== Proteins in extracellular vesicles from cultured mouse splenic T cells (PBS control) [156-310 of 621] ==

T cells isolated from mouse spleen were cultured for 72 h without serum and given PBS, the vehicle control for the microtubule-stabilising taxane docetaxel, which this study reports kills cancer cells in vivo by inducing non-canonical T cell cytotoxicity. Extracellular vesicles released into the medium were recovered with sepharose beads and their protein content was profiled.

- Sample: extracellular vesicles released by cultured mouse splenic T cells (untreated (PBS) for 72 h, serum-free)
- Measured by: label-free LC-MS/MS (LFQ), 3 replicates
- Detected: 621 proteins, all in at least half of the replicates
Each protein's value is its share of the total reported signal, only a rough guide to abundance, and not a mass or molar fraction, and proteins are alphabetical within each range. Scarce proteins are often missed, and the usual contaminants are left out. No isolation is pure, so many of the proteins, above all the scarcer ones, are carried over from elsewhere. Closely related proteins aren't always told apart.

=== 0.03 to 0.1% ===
{"gene": "Aco2", "protein": "Aconitate hydratase, mitochondrial", "annotated_in": "mitochondrion"}
{"gene": "Actg1", "protein": "Actin, cytoplasmic 2", "annotated_in": "cytoplasm and cytoskeleton"}
{"gene": "Actn4", "protein": "Alpha-actinin-4", "annotated_in": "nucleus and cytoplasm"}
{"gene": "Anp32a", "protein": "Acidic leucine-rich nuclear phosphoprotein 32 family member A", "annotated_in": "nucleus and cytoplasm"}
{"gene": "Anxa7", "protein": "Annexin A7", "annotated_in": ""}
{"gene": "Arf6", "protein": "ADP-ribosylation factor 6", "annotated_in": "cytoplasm and cytosol"}
{"gene": "Arhgap45", "protein": "Rho GTPase-activating protein 45", "annotated_in": "cytoplasm and cell projection"}
{"gene": "Arhgef1", "protein": "Rho guanine nucleotide exchange factor 1", "annotated_in": "cytoplasm and membrane"}
{"gene": "Arpc3", "protein": "Actin-related protein 2/3 complex subunit 3", "annotated_in": "cytoplasm and cytoskeleton"}
{"gene": "Arpc5", "protein": "Actin-related protein 2/3 complex subunit 5", "annotated_in": "cytoplasm and cytoskeleton"}
{"gene": "Atic", "protein": "Bifunctional purine biosynthesis protein ATIC", "annotated_in": "cytoplasm and cytosol"}
{"gene": "Calm3/Calm2/Calm1/…", "protein": "Calmodulin-3", "annotated_in": "cytoplasm and cytoskeleton"}
{"gene": "Capza1", "protein": "F-actin-capping protein subunit alpha-1", "annotated_in": "cytoplasm and cytoskeleton"}
{"gene": "Cct4", "protein": "T-complex protein 1 subunit delta", "annotated_in": "cytoplasm and melanosome"}
{"gene": "Cct5", "protein": "T-complex protein 1 subunit epsilon", "annotated_in": "cytoplasm and cytoskeleton"}
{"gene": "Cct6a", "protein": "T-complex protein 1 subunit zeta", "annotated_in": "cytoplasm"}
{"gene": "Cd2", "protein": "T-cell surface antigen CD2", "annotated_in": "cell membrane"}
{"gene": "Cd4", "protein": "T-cell surface glycoprotein CD4", "annotated_in": "cell membrane"}
{"gene": "Cd44", "protein": "CD44 antigen", "annotated_in": "cell membrane and cell projection"}
{"gene": "Col1a2", "protein": "Collagen alpha-2(I) chain", "annotated_in": "secreted and extracellular space"}
{"gene": "Cpne1", "protein": "Copine-1", "annotated_in": "nucleus and cytoplasm"}
{"gene": "Cyrib", "protein": "CYFIP-related Rac1 interactor B", "annotated_in": "membrane and mitochondrion"}
{"gene": "Ddx39a", "protein": "ATP-dependent RNA helicase DDX39A", "annotated_in": "nucleus and cytoplasm"}
{"gene": "Dock2", "protein": "Dedicator of cytokinesis protein 2", "annotated_in": "endomembrane system and cytoplasm"}
{"gene": "Dpysl2", "protein": "Dihydropyrimidinase-related protein 2", "annotated_in": "cytoplasm and cytosol"}
{"gene": "Evl", "protein": "Ena/VASP-like protein", "annotated_in": "cytoplasm and cytoskeleton"}
{"gene": "F10", "protein": "Coagulation factor X", "annotated_in": "secreted"}
{"gene": "F13a1", "protein": "Coagulation factor XIII A chain", "annotated_in": "cytoplasm and secreted"}
{"gene": "Fbl", "protein": "rRNA 2'-O-methyltransferase fibrillarin", "annotated_in": "nucleus and nucleolus"}
{"gene": "Flot2", "protein": "Flotillin-2", "annotated_in": "cell membrane and membrane"}
{"gene": "Fmnl1", "protein": "Formin-like protein 1", "annotated_in": "cytoplasm and cell membrane"}
{"gene": "Gdi2", "protein": "Rab GDP dissociation inhibitor beta", "annotated_in": "cytoplasm and membrane"}
{"gene": "Glipr2", "protein": "Golgi-associated plant pathogenesis-related protein 1", "annotated_in": "Golgi"}
{"gene": "Gna13", "protein": "Guanine nucleotide-binding protein subunit alpha-13", "annotated_in": "membrane and melanosome"}
{"gene": "Gnai3", "protein": "Guanine nucleotide-binding protein G(i) subunit alpha-3", "annotated_in": "cytoplasm and cell membrane"}
{"gene": "Gng11", "protein": "Guanine nucleotide-binding protein G(I)/G(S)/G(O) subunit gamma-11", "annotated_in": "cell membrane"}
{"gene": "Gpi", "protein": "Glucose-6-phosphate isomerase", "annotated_in": "cytoplasm and secreted"}
{"gene": "Gstp1/Gstp2", "protein": "Glutathione S-transferase P 1", "annotated_in": "cytoplasm and mitochondrion"}
{"gene": "H2-Ab1", "protein": "H-2 class II histocompatibility antigen, A-Q beta chain", "annotated_in": "membrane"}
{"gene": "H2-K1", "protein": "H-2 class I histocompatibility antigen, K-W28 alpha chain", "annotated_in": "membrane"}
{"gene": "H2-L", "protein": "H-2 class I histocompatibility antigen, L-D alpha chain", "annotated_in": "membrane"}
{"gene": "Hmgb1", "protein": "High mobility group protein B1", "annotated_in": "nucleus and cytoplasm"}
{"gene": "Hnrnpd", "protein": "Heterogeneous nuclear ribonucleoprotein D0", "annotated_in": "nucleus and cytoplasm"}
{"gene": "Hnrnpf", "protein": "Heterogeneous nuclear ribonucleoprotein F", "annotated_in": "nucleus and nucleoplasm"}
{"gene": "Hnrnpu", "protein": "Heterogeneous nuclear ribonucleoprotein U", "annotated_in": "nucleus and chromosome"}
{"gene": "Il16", "protein": "Pro-interleukin-16", "annotated_in": "secreted and cytoplasm"}
{"gene": "Ldhb", "protein": "L-lactate dehydrogenase B chain", "annotated_in": "cytoplasm and mitochondrion"}
{"gene": "Lgals1", "protein": "Galectin-1", "annotated_in": "secreted and extracellular space"}
{"gene": "M6pr", "protein": "Cation-dependent mannose-6-phosphate receptor", "annotated_in": "lysosome"}
{"gene": "Macroh2a1", "protein": "Core histone macro-H2A.1", "annotated_in": "nucleus and chromosome"}
{"gene": "Mb", "protein": "Myoglobin", "annotated_in": "cytoplasm and sarcoplasm"}
{"gene": "Ms4a1", "protein": "B-lymphocyte antigen CD20", "annotated_in": "cell membrane"}
{"gene": "Nckap1l", "protein": "Nck-associated protein 1-like", "annotated_in": "membrane and cytoplasm"}
{"gene": "Ncl", "protein": "Nucleolin", "annotated_in": "nucleus and nucleolus"}
{"gene": "Nherf1", "protein": "Na(+)/H(+) exchange regulatory cofactor NHE-RF1", "annotated_in": "cytoplasm and apical cell membrane"}
{"gene": "Nt5e", "protein": "5'-nucleotidase", "annotated_in": "cell membrane"}
{"gene": "Park7", "protein": "Parkinson disease protein 7 homolog", "annotated_in": "cell membrane and cytoplasm"}
{"gene": "Pcbp1", "protein": "Poly(rC)-binding protein 1", "annotated_in": "nucleus and cytoplasm"}
{"gene": "Pebp1", "protein": "Phosphatidylethanolamine-binding protein 1", "annotated_in": "cytoplasm"}
{"gene": "Ppp2r1a", "protein": "Serine/threonine-protein phosphatase 2A 65 kDa regulatory subunit A alpha isoform", "annotated_in": "cytoplasm and nucleus"}
{"gene": "Prdx4", "protein": "Peroxiredoxin-4", "annotated_in": "cytoplasm and endoplasmic reticulum"}
{"gene": "Psma5", "protein": "Proteasome subunit alpha type-5", "annotated_in": "cytoplasm and nucleus"}
{"gene": "Psma7", "protein": "Proteasome subunit alpha type-7", "annotated_in": "cytoplasm and nucleus"}
{"gene": "Ptprcap", "protein": "Protein tyrosine phosphatase receptor type C-associated protein", "annotated_in": "membrane"}
{"gene": "Rab1a", "protein": "Ras-related protein Rab-1A", "annotated_in": "Golgi and endoplasmic reticulum"}
{"gene": "Rab27b", "protein": "Ras-related protein Rab-27B", "annotated_in": "membrane and late endosome"}
{"gene": "Rab8a", "protein": "Ras-related protein Rab-8A", "annotated_in": "cell membrane and Golgi"}
{"gene": "Rac1/Rac3", "protein": "Ras-related C3 botulinum toxin substrate 1", "annotated_in": "cell membrane and melanosome"}
{"gene": "Rasa3", "protein": "Ras GTPase-activating protein 3", "annotated_in": ""}
{"gene": "Rhog", "protein": "Rho-related GTP-binding protein RhoG", "annotated_in": "cell membrane"}
{"gene": "Rpl10a", "protein": "Large ribosomal subunit protein uL1", "annotated_in": "cytoplasm"}
{"gene": "Rpl12", "protein": "Large ribosomal subunit protein uL11", "annotated_in": "cytoplasm"}
{"gene": "Rpl14", "protein": "Large ribosomal subunit protein eL14", "annotated_in": "cytoplasm"}
{"gene": "Rpl18", "protein": "Large ribosomal subunit protein eL18", "annotated_in": "cytoplasm and cytosol"}
{"gene": "Rpl23", "protein": "Large ribosomal subunit protein uL14", "annotated_in": "cytoplasm"}
{"gene": "Rpl27", "protein": "Large ribosomal subunit protein eL27", "annotated_in": "cytoplasm and cytosol"}
{"gene": "Rpl3", "protein": "Large ribosomal subunit protein uL3", "annotated_in": "nucleus and nucleolus"}
{"gene": "Rpl4", "protein": "Large ribosomal subunit protein uL4", "annotated_in": "cytoplasm"}
{"gene": "Rpl6", "protein": "Large ribosomal subunit protein eL6", "annotated_in": "cytoplasm and cytosol"}
{"gene": "Rpl7", "protein": "Large ribosomal subunit protein uL30", "annotated_in": "cytoplasm"}
{"gene": "Rpl7a", "protein": "Large ribosomal subunit protein eL8", "annotated_in": "cytoplasm"}
{"gene": "Rpl9", "protein": "Large ribosomal subunit protein uL6", "annotated_in": "cytoplasm"}
{"gene": "Rplp0", "protein": "Large ribosomal subunit protein uL10", "annotated_in": "nucleus and cytoplasm"}
{"gene": "Rps15a", "protein": "Small ribosomal subunit protein uS8", "annotated_in": "cytoplasm and nucleus"}
{"gene": "Rps16", "protein": "Small ribosomal subunit protein uS9", "annotated_in": "cytoplasm and nucleus"}
{"gene": "Rps2", "protein": "Small ribosomal subunit protein uS5", "annotated_in": "cytoplasm and nucleus"}
{"gene": "Rps20", "protein": "Small ribosomal subunit protein uS10", "annotated_in": "cytoplasm"}
{"gene": "Rps25", "protein": "Small ribosomal subunit protein eS25", "annotated_in": "cytoplasm"}
{"gene": "Rps3a", "protein": "Small ribosomal subunit protein eS1", "annotated_in": "cytoplasm and nucleus"}
{"gene": "Rps8", "protein": "Small ribosomal subunit protein eS8", "annotated_in": "cytoplasm and membrane"}
{"gene": "Rpsa", "protein": "Small ribosomal subunit protein uS2", "annotated_in": "cell membrane and cytoplasm"}
{"gene": "Rras2", "protein": "Ras-related protein R-Ras2", "annotated_in": "cell membrane and Golgi"}
{"gene": "Sacs", "protein": "Sacsin", "annotated_in": "cytoplasm"}
{"gene": "Samhd1", "protein": "Deoxynucleoside triphosphate triphosphohydrolase SAMHD1", "annotated_in": "nucleus and chromosome"}
{"gene": "Sdcbp", "protein": "Syntenin-1", "annotated_in": "cell junction and focal adhesion"}
{"gene": "Set", "protein": "Protein SET", "annotated_in": "cytoplasm and cytosol"}
{"gene": "Sh3kbp1", "protein": "SH3 domain-containing kinase-binding protein 1", "annotated_in": "cytoplasm and cytoskeleton"}
{"gene": "Slc2a3", "protein": "Solute carrier family 2, facilitated glucose transporter member 3", "annotated_in": "cell membrane and perikaryon"}
{"gene": "Snrpd1", "protein": "Small nuclear ribonucleoprotein Sm D1", "annotated_in": "cytoplasm and cytosol"}
{"gene": "Snrpd3", "protein": "Small nuclear ribonucleoprotein Sm D3", "annotated_in": "cytoplasm and cytosol"}
{"gene": "Sod1", "protein": "Superoxide dismutase [Cu-Zn]", "annotated_in": "cytoplasm and nucleus"}
{"gene": "Srsf1", "protein": "Serine/arginine-rich splicing factor 1", "annotated_in": "cytoplasm and nucleus"}
{"gene": "Stip1", "protein": "Stress-induced-phosphoprotein 1", "annotated_in": "cytoplasm and nucleus"}
{"gene": "Stx4", "protein": "Syntaxin-4", "annotated_in": "cell membrane and cell projection"}
{"gene": "Syncrip", "protein": "Heterogeneous nuclear ribonucleoprotein Q", "annotated_in": "nucleus and nucleoplasm"}
{"gene": "Taldo1", "protein": "Transaldolase", "annotated_in": "nucleus and cytoplasm"}
{"gene": "Twf2", "protein": "Twinfilin-2", "annotated_in": "cytoplasm and cytoskeleton"}
{"gene": "Vamp8", "protein": "Vesicle-associated membrane protein 8", "annotated_in": "lysosome and late endosome membrane"}
{"gene": "Vasp", "protein": "Vasodilator-stimulated phosphoprotein", "annotated_in": "cytoplasm and cytoskeleton"}
{"gene": "Vps28", "protein": "Vacuolar protein sorting-associated protein 28 homolog", "annotated_in": "cell membrane and late endosome membrane"}
{"gene": "Ywhab", "protein": "14-3-3 protein beta/alpha", "annotated_in": "cytoplasm and melanosome"}
{"gene": "Ywhah", "protein": "14-3-3 protein eta", "annotated_in": "cytoplasm"}
{"gene": "Ywhaq", "protein": "14-3-3 protein theta", "annotated_in": "cytoplasm"}

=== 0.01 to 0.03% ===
{"symbol": "Adam10", "protein": "Disintegrin and metalloproteinase domain-containing protein 10", "annotated_in": "cell membrane and Golgi"}
{"symbol": "Adk", "protein": "Adenosine kinase", "annotated_in": "nucleus and cytoplasm"}
{"symbol": "Anxa4", "protein": "Annexin A4", "annotated_in": "zymogen granule membrane"}
{"symbol": "Ass1", "protein": "Argininosuccinate synthase", "annotated_in": "cytoplasm and cytosol"}
{"symbol": "Blvrb", "protein": "Flavin reductase (NADPH)", "annotated_in": "cytoplasm"}
{"symbol": "Cct7", "protein": "T-complex protein 1 subunit eta", "annotated_in": "cytoplasm"}
{"symbol": "Cd28", "protein": "T-cell-specific surface glycoprotein CD28", "annotated_in": "cell membrane"}
{"symbol": "Col4a1", "protein": "Collagen alpha-1(IV) chain", "annotated_in": "secreted and extracellular space"}
{"symbol": "Dnajc5", "protein": "DnaJ homolog subfamily C member 5", "annotated_in": "cytoplasm and cytosol"}
{"symbol": "Eef1d", "protein": "Elongation factor 1-delta", "annotated_in": "nucleus"}
{"symbol": "Eef1g", "protein": "Elongation factor 1-gamma", "annotated_in": ""}
{"symbol": "Ehd1", "protein": "EH domain-containing protein 1", "annotated_in": "recycling endosome membrane and early endosome membrane"}
{"symbol": "Epb41", "protein": "Protein 4.1", "annotated_in": "nucleus and cytoplasm"}
{"symbol": "Flot1", "protein": "Flotillin-1", "annotated_in": "cell membrane and endosome"}
{"symbol": "Gng2", "protein": "Guanine nucleotide-binding protein G(I)/G(S)/G(O) subunit gamma-2", "annotated_in": "cell membrane"}
{"symbol": "Hspe1", "protein": "10 kDa heat shock protein, mitochondrial", "annotated_in": "mitochondrion"}
{"symbol": "Itga6", "protein": "Integrin alpha-6", "annotated_in": "cell membrane"}
{"symbol": "Kpnb1", "protein": "Importin subunit beta-1", "annotated_in": "cytoplasm and nucleus"}
{"symbol": "Lta4h", "protein": "Leukotriene A-4 hydrolase", "annotated_in": "cytoplasm"}
{"symbol": "Myo1c", "protein": "Unconventional myosin-Ic", "annotated_in": "cytoplasm and nucleus"}
{"symbol": "Nap1l4", "protein": "Nucleosome assembly protein 1-like 4", "annotated_in": "nucleus and cytoplasm"}
{"symbol": "Nptn", "protein": "Neuroplastin", "annotated_in": "cell membrane and postsynaptic density"}
{"symbol": "Pdcd10", "protein": "Programmed cell death protein 10", "annotated_in": "cytoplasm and Golgi"}
{"symbol": "Pgam1", "protein": "Phosphoglycerate mutase 1", "annotated_in": ""}
{"symbol": "Phgdh", "protein": "D-3-phosphoglycerate dehydrogenase", "annotated_in": ""}
{"symbol": "Psma1", "protein": "Proteasome subunit alpha type-1", "annotated_in": "cytoplasm and nucleus"}
{"symbol": "Psmb1", "protein": "Proteasome subunit beta type-1", "annotated_in": "cytoplasm and nucleus"}
{"symbol": "Rab10", "protein": "Ras-related protein Rab-10", "annotated_in": "cytoplasmic vesicle membrane and Golgi"}
{"symbol": "Rap1a", "protein": "Ras-related protein Rap-1A", "annotated_in": "cell membrane and cell junction"}
{"symbol": "Rap2b", "protein": "Ras-related protein Rap-2b", "annotated_in": "recycling endosome membrane"}
{"symbol": "Rpl13a", "protein": "Large ribosomal subunit protein uL13", "annotated_in": "cytoplasm"}
{"symbol": "Rpl17", "protein": "Large ribosomal subunit protein uL22", "annotated_in": "cytoplasm"}
{"symbol": "Rps13", "protein": "Small ribosomal subunit protein uS15", "annotated_in": "cytoplasm and nucleus"}
{"symbol": "Rps9", "protein": "Small ribosomal subunit protein uS4", "annotated_in": "cytoplasm and nucleus"}
{"symbol": "Snap23", "protein": "Synaptosomal-associated protein 23", "annotated_in": "cell membrane and synapse"}
{"symbol": "Snrpe", "protein": "Small nuclear ribonucleoprotein E", "annotated_in": "cytoplasm and cytosol"}
{"symbol": "Sumo2/Sumo3", "protein": "Small ubiquitin-related modifier 2", "annotated_in": "nucleus and pml body"}
{"symbol": "Thbs4", "protein": "Thrombospondin-4", "annotated_in": "endoplasmic reticulum and sarcoplasmic reticulum"}
{"symbol": "Tnc", "protein": "Tenascin", "annotated_in": "secreted and extracellular space"}
{"symbol": "Txn", "protein": "Thioredoxin", "annotated_in": "nucleus and cytoplasm"}
{"symbol": "Vamp2", "protein": "Vesicle-associated membrane protein 2", "annotated_in": "cytoplasmic vesicle and secretory vesicle"}
{"symbol": "Ywhag", "protein": "14-3-3 protein gamma", "annotated_in": "cytoplasm and cytosol"}